# GOLD domain-containing protein (VIT_05s0020g04150) in Vitis vinifera

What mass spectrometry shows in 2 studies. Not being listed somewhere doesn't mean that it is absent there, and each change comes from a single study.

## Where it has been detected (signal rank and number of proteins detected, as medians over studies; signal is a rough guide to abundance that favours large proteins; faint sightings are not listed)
leaf petiole [#730 of 3900 (1 study)]
leaf petiole (Vitis vinifera with Grapevine red blotch virus) [#830 of 4000 (1 study)]
berry skin (Vitis vinifera with Vitis labrusca) [#560 of 820 (1 study)]
berry skin (Vitis vinifera with Vitis berlandieri with Vitis riparia) [#700 of 1000 (1 study)]